# Aedes aegypti 5573704, Importin beta-4

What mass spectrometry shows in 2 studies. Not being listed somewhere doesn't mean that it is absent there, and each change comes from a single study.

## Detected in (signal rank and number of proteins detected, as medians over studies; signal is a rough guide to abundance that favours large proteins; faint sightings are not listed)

* embryo (Aedes aegypti with Wolbachia pipientis); no. 150 of 1000 (1 study)
* testis (Aedes aegypti with Wolbachia pipientis); no. 380 of 2400 (1 study)
* Aag-2 cells; no. 330 of 1400 (1 study)
* Aag-2 cells (Aedes aegypti with Chikungunya virus); no. 330 of 1300 (1 study)